stoml2 – Stomatin-like protein 2, mitochondrial in Danio rerio

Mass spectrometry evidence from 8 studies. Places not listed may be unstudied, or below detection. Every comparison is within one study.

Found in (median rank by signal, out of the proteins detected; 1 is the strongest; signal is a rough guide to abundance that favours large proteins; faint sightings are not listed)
• PAC2 cells; no. 620 of 6400 (1 study)
• sperm; no. 810 of 4700 (1 study)
• ventricle; no. 1000 of 5000 (1 study)
• atrium; no. 1200 of 5300 (1 study)
• testis; no. 700 of 1100 (1 study)
• liver; no. 1600 of 5200 (1 study)
• larva; no. 2300 of 6000 (1 study)
• larval trunk; no. 2400 of 5700 (1 study)

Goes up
• bbs1 knockout vs wild type — whole eyes of adult zebrafish — 3.4-fold (n=4)